Protein content of EDTA plasma from human stroke survivors during the first year after a first stroke

EDTA blood plasma was collected from adults who had survived a first stroke, at 3–7 days, 3 months and 12 months after the event, and the samples are combined here. The plasma was digested and analysed directly by label-free mass spectrometry, without depletion of abundant proteins or fractionation. Because of this, the detectable proteome is limited to the most abundant circulating proteins.

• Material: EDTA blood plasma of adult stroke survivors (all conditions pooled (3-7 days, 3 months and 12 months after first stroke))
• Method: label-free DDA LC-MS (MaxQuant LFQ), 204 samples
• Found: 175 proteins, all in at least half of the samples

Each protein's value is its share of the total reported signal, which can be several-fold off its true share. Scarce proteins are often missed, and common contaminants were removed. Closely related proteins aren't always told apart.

1. ALB  48%
2. IGHG1  5.1%
3. APOA1  4.2%
4. SERPINA1  4%
5. C3  3.7%
6. TF  3.1%
7. A2M  3%
8. FGB  2.4%
9. FGA  2.3%
10. HP  2.1%
11. FGG  2%
12. IGKC  1.9%
13. IGHG2  1.3%
14. IGHA1  1.1%
15. HPX  1.1%
16. C4B  1.1%
17. TTR  0.91%
18. APOB  0.81%
19. APOA2  0.77%
20. CP  0.74%
21. IGLC3  0.67%
22. IGHG3  0.57%
23. IGHM  0.53%
24. GC  0.46%
25. ORM1  0.46%
26. SERPINA3  0.44%
27. ITIH4  0.41%
28. ITIH2  0.37%
29. SERPINC1  0.37%
30. APOA4  0.32%
31. CFH  0.29%
32. A1BG  0.28%
33. HBB  0.27%
34. ITIH1  0.26%
35. FN1  0.25%
36. HBA1  0.22%
37. CLU  0.18%
38. AHSG  0.18%
39. SERPING1  0.17%
40. KNG1  0.17%
41. ORM2  0.17%
42. CFB  0.16%
43. PLG  0.15%
44. GSN  0.14%
45. VTN  0.14%
46. HRG  0.13%
47. IGKV3-20  0.12%
48. APOC3  0.11%
49. AZGP1  0.11%
50. C5  0.1%
51. IGLL5/IGLC1  0.093%
52. IGKV4-1  0.084%
53. F2  0.082%
54. C4BPA  0.08%
55. PON1  0.078%
56. IGHG4  0.076%
57. APOH  0.076%
58. SERPINF2  0.07%
59. RBP4  0.069%
60. IGHV3OR16-9  0.066%, found in 203 of 204
61. APOC1  0.065%
62. AFM  0.06%
63. AGT  0.059%
64. SERPIND1  0.056%
65. A0A0J9YY99 – Ig-like domain-containing protein  0.056%
66. C9  0.053%
67. APOE  0.049%
68. IGKV2D-29/IGKV2D-26  0.048%, found in 202 of 204
69. IGHV3-7  0.044%, found in 203 of 204
70. APCS  0.04%
71. AMBP  0.039%
72. SAA4  0.037%
73. PGLYRP2  0.036%
74. LRG1  0.036%
75. APOD  0.036%
76. IGKV3-15  0.036%
77. C1QB  0.035%
78. C1R  0.033%
79. SERPINA6  0.032%, found in 203 of 204
80. ITIH3  0.031%
81. C1S  0.03%
82. HPR  0.029%
83. APOC2  0.027%
84. ACTB  0.026%, found in 203 of 204
85. IGKV3-11/IGKV3D-11  0.024%
86. IGLV1-47  0.024%, found in 203 of 204
87. SERPINF1  0.023%
88. C1QC  0.023%, found in 203 of 204
89. C8B  0.023%
90. CFI  0.023%
91. PROS1  0.022%
92. APOL1  0.021%
93. IGHV3-15  0.021%, found in 193 of 204
94. IGKV2-24/IGKV2D-24  0.019%, found in 192 of 204
95. C6  0.018%
96. SERPINA7  0.018%
97. F12  0.017%
98. IGLV3-21  0.017%, found in 181 of 204
99. C8A  0.017%
100. LUM  0.016%
101. C7  0.016%
102. C4A  0.016%, found in 200 of 204
103. SERPINA4  0.015%
104. IGHV6-1  0.014%, found in 165 of 204
105. IGKV1D-39/IGKV1-39  0.014%, found in 194 of 204
106. IGKV1-27  0.013%, found in 200 of 204
107. IGKV1-5  0.012%, found in 203 of 204
108. C4BPB  0.012%, found in 183 of 204
109. APOM  0.011%, found in 203 of 204
110. C8G  0.011%
111. IGHV5-51  0.011%, found in 199 of 204
112. CPN2  0.011%, found in 203 of 204
113. C1QA  0.011%
114. FCN3  0.0098%, found in 203 of 204
115. IGLV1-51  0.0094%, found in 186 of 204
116. CD5L  0.0089%, found in 187 of 204
117. IGFALS  0.0085%
118. JCHAIN  0.0082%, found in 179 of 204
119. IGHV3-49  0.0081%, found in 200 of 204
120. GPX3  0.008%, found in 189 of 204
121. KLKB1  0.0076%
122. ATRN  0.007%, found in 203 of 204
123. CLEC3B  0.0067%, found in 203 of 204
124. CPN1  0.0066%
125. IGKV1-33/IGKV1D-33  0.0064%, found in 141 of 204
126. IGKV2-30/IGKV2D-30  0.0058%, found in 193 of 204
127. IGKV2-40/IGKV2D-40  0.0058%, found in 180 of 204
128. IGHV4-38-2  0.0053%, found in 180 of 204
129. IGLV7-46/IGLV7-43  0.0051%, found in 165 of 204
130. HABP2  0.005%, found in 191 of 204
131. FBLN1  0.0046%, found in 200 of 204
132. GPLD1  0.0044%
133. IGLV3-10  0.0044%, found in 158 of 204
134. F13A1  0.0044%, found in 200 of 204
135. LBP  0.0044%, found in 202 of 204
136. F13B  0.0043%, found in 179 of 204
137. IGKV1-17  0.0039%, found in 200 of 204
138. C2  0.0037%, found in 203 of 204
139. IGHV2-26  0.0035%, found in 192 of 204
140. F9  0.0034%, found in 183 of 204
141. CPB2  0.0033%, found in 195 of 204
142. BCHE  0.0031%, found in 196 of 204
143. ECM1  0.003%, found in 192 of 204
144. APOF  0.0029%, found in 189 of 204
145. PZP  0.0028%, found in 130 of 204
146. LGALS3BP  0.0027%, found in 191 of 204
147. IGHV2-5  0.0024%, found in 173 of 204
148. IGLV3-25  0.0023%, found in 145 of 204
149. BTD  0.0022%, found in 195 of 204
150. F10  0.0022%, found in 133 of 204
151. IGKV1-8/IGKV1-9  0.0022%, found in 131 of 204
152. IGHV1-46  0.0022%, found in 157 of 204
153. IGHV1-24  0.0021%, found in 162 of 204
154. SAA1  0.0021%, found in 152 of 204
155. VWF  0.0021%, found in 159 of 204
156. IGHD  0.0019%, found in 112 of 204
157. LCAT  0.0019%, found in 173 of 204
158. CNDP1  0.0017%, found in 177 of 204
159. SELENOP  0.0016%, found in 149 of 204
160. SHBG  0.0015%, found in 152 of 204
161. FETUB  0.0014%, found in 184 of 204
162. H2AC14/H2AC12/H2AJ/…  0.0014%, found in 129 of 204
163. SERPINA10  0.0014%, found in 180 of 204
164. CA1  0.0013%, found in 138 of 204
165. CD14  0.0013%, found in 203 of 204
166. CFD  0.0011%, found in 142 of 204
167. F5  0.0011%, found in 164 of 204
168. IGHV1-2  0.001%, found in 113 of 204
169. IGKV1-12/IGKV1D-12  0.00085%, found in 102 of 204
170. PLTP  0.00082%, found in 153 of 204
171. ADIPOQ  0.00081%, found in 113 of 204
172. PRG4  0.00073%, found in 130 of 204
173. C1RL  0.00067%, found in 112 of 204
174. APOC4  0.00059%, found in 114 of 204
175. HGFAC  0.00052%, found in 105 of 204

Values are each protein's share of the total measured signal, not absolute amounts. The replicates are repeated samples from 60 patients, each sampled at three timepoints, rather than independent individuals. Albumin heads the list, followed by immunoglobulins, apolipoprotein A-I, alpha-1-antitrypsin, complement C3, transferrin and the fibrinogen chains, which is the expected order for undepleted plasma. Many complement components (C3, C4B, factors H and B, C5, C6) and their regulators clusterin and vitronectin are detected. Haemoglobin chains and cytoplasmic actin may partly reflect red-cell lysis or cell breakage during sample handling.